Title: Saccharomyces cerevisiae ASM4 (Nucleoporin ASM4)

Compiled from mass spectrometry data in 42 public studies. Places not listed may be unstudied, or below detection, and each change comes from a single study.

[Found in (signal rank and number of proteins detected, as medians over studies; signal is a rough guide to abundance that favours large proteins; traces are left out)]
cultured cells [no. 2100 of 3800 (34 studies, middle half 1500 to 2400)]

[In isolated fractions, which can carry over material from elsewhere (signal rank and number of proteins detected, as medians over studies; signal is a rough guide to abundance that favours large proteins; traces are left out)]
cultured cells, 6,000 g pellet [no. 540 of 4000 (1 study)]
cultured cells, chromatin [no. 860 of 4300 (2 studies, 790 to 920)]
cultured cells, nucleus [no. 770 of 3400 (1 study)]
cultured cells, mitochondria [no. 830 of 2900 (2 studies, 800 to 860)]
cultured cells, 3,000 g pellet [no. 970 of 3900 (1 study)]
cultured cells, insoluble fraction [no. 880 of 3200 (1 study)]

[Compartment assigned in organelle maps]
nuclear envelope [yeast cells]

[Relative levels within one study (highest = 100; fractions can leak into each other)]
fractions of cultured cells: ER membranes, Rtn1 immunoisolation 100, crude membranes 68, whole 43, carbonate-washed membranes 42
fractions of cultured cells: 6,000 g pellet 100, 3,000 g pellet 53, 1,000 g pellet 33, 12,000 g pellet 23, down to 24,000 g pellet 3

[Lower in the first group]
whole-cell extracts of Saccharomyces cerevisiae cells sorted by replicative age; replicatively aged vs young cells, both under caloric restriction: 19-fold (n=3)
chromatin fraction of alpha-factor G1-arrested Saccharomyces cerevisiae cells; Zeocin vs untreated, in wild-type cells: 2.4-fold (n=3)
Saccharomyces cerevisiae cells; 37 °C for 60 min vs 25 °C, Hsf1-depleted Msn2/4-deleted cells: 1.5-fold (n=3)

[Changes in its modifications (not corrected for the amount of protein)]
S458 phosphorylation (Q05166): W303 Saccharomyces cerevisiae cells synchronized in G1 with alpha factor and released; nocodazole mitotic arrest (90 min) vs early S-phase (30 min) after release from G1: 1.5-fold lower (n=3)
S458 phosphorylation (Q05166): Saccharomyces cerevisiae BY4741 cells; starvation vs exponential growth: 9.5-fold lower (n=2)
S464 phosphorylation (Q05166): Saccharomyces cerevisiae BY4741 cells; starvation vs exponential growth: quantified only in Exponential (n=2)
S66 phosphorylation (Q05166): Saccharomyces cerevisiae wild-type cells grown in synthetic dextrose complete medium; nitrogen starvation vs exponential growth, wild type: 3.7-fold lower (n=6)